Title: PP_0416 (Phosphoglycolate phosphatase) in Pseudomonas putida

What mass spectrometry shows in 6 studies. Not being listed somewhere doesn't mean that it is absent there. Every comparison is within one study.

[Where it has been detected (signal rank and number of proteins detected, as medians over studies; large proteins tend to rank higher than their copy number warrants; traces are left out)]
- cultured cells	no. 1500 of 2200 (3 studies, 1500 to 2400)

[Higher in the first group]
- CRISPRi PP_0368+PP_0751+PP_0813 vs control strain [Pseudomonas putida KT2440 CRISPRi strains engineered for isoprenol production]: 2.8× (n=3)
- CRISPRi PP_0368+PP_0751+PP_4189 vs control strain [Pseudomonas putida KT2440 CRISPRi strains engineered for isoprenol production]: 2.1× (n=3)
- CRISPRi PP_0368+PP_0812+PP_0814 vs control strain [Pseudomonas putida KT2440 CRISPRi strains engineered for isoprenol production]: 1.6× (n=3)
- CRISPRi PP_0751+PP_4192 vs control strain [Pseudomonas putida KT2440 CRISPRi strains engineered for isoprenol production]: 2.2× (n=3)

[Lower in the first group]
- gacA deletion vs parent strain [engineered Pseudomonas putida KT2440 strain 2162 cells]: 2.9× (n=4)
- isoprenol vs no isoprenol [Pseudomonas putida KT2440 strain HGL0500 cultured in M9 glucose medium]: 3× (n=3)
- 24 h vs 8 h in tubes [Pseudomonas putida KT2440 engineered strain 2595]: 1.5× (n=3)

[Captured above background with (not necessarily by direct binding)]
- PQQ2 probe vs native PQQ [Pseudomonas putida KT2440 cells labeled in situ and enriched on streptavidin]: 2.9× (n=4)